**SPBP4H10.18c (Uncharacterized protein P4H10.18c), Schizosaccharomyces pombe [Q9P7D1]**

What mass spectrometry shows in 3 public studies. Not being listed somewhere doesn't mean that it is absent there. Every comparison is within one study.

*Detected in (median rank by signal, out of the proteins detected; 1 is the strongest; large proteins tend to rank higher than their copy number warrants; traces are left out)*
cultured cells: #1600 of 3000 (2 studies, 1300 to 2000)

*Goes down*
fission yeast p41-nmt1:slp1 cells grown in EMM; thiamine (3 h, slp1 repression) vs no thiamine (3 h): 1.6x (n=4)
culture medium of Schizosaccharomyces pombe cells grown in defined synthetic medium for 12 h; phosphate starvation for 12 h vs phosphate-replete medium: 3.1x (n=3)